Thrombospondin 1 (THBS1) in Equus caballus

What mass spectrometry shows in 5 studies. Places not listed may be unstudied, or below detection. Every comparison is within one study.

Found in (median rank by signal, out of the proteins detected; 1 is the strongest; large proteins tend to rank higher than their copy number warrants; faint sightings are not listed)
- articular cartilage — rank 24 of 3000 (1 study)
- deep digital flexor tendon — rank 69 of 3900 (1 study)
- superficial digital flexor tendon — rank 110 of 4600 (1 study)
- common digital extensor tendon — rank 270 of 3800 (1 study)
- myofibroblasts — rank 280 of 3200 (1 study)
- synovial fluid — rank 370 of 670 (1 study)

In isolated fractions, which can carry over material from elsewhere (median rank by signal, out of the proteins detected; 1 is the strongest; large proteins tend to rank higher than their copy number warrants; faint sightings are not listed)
- endometrial mesenchymal stem cells, culture medium — rank 16 of 230 (1 study)
- myofibroblasts, culture medium — rank 39 of 610 (1 study)
- co-culture, culture medium — rank 45 of 600 (1 study)
- blood plasma, depleted of abundant proteins — rank 240 of 930 (1 study)

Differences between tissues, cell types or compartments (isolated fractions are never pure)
- deep digital flexor tendon vs common digital extensor tendon — Equus caballus — 5.6-fold higher (n=19)
- superficial digital flexor tendon vs common digital extensor tendon — Equus caballus — 3-fold higher (n=19)